== PI 40:2 ==

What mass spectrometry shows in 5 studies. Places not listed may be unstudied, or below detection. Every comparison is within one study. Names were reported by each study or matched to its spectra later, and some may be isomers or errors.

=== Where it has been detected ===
BT-549 cells (Homo sapiens)  1 study
epididymal adipose tissue (Mus musculus)  1 study
cerebral cortex (Mus musculus)  1 study
brain (Mus musculus)  1 study
spinal cord (Mus musculus)  1 study
Neuro2A cells (Mus musculus)  1 study

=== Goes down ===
brain of Plp1-iCKO-Myrf mice; Cre-positive (Myrf loss) vs Cre-negative, 12 weeks after tamoxifen: 2.9-fold (n=5)
brain of Plp1-iCKO-Myrf mice; Cre-positive (Myrf loss) vs Cre-negative, 18 weeks after tamoxifen: 2.1-fold (n=6)
spinal cord of Plp1-iCKO-Myrf mice; Cre-positive (Myrf loss) vs Cre-negative, 12 weeks after tamoxifen: 2.9-fold (n=5)
spinal cord of Plp1-iCKO-Myrf mice; Cre-positive (Myrf loss) vs Cre-negative, 18 weeks after tamoxifen: 4.6-fold (n=8)